**Bos taurus Multifunctional methyltransferase subunit TRM112-like protein (TRMT112) [Q2KIA2]**

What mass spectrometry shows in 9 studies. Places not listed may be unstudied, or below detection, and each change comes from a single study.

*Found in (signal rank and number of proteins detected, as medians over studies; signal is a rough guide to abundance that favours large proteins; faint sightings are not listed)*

testis [no. 1000 of 4400 (1 study)]
granulosa cells [no. 1700 of 4100 (1 study)]
MDBK cells [no. 1600 of 3100 (1 study)]
MDBK cells (Bos taurus with Caprine alphaherpesvirus 1) [no. 1600 of 3100 (1 study)]
anterior pituitary [no. 2000 of 3800 (1 study)]
rumen epithelium [no. 2100 of 3000 (1 study)]
kidney [no. 3200 of 5200 (1 study)]
arcuate nucleus [no. 3000 of 4300 (1 study)]

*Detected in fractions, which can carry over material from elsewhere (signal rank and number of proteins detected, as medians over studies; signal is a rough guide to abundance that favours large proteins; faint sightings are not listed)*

rod outer segments, membranes [no. 340 of 2900 (1 study)]
endometrium, decellularized extracellular matrix [no. 300 of 1900 (1 study)]
ovarian cortex, decellularized extracellular matrix [no. 340 of 1900 (1 study)]
oviduct, decellularized extracellular matrix [no. 430 of 2500 (1 study)]
ovarian medulla, decellularized extracellular matrix [no. 470 of 2200 (1 study)]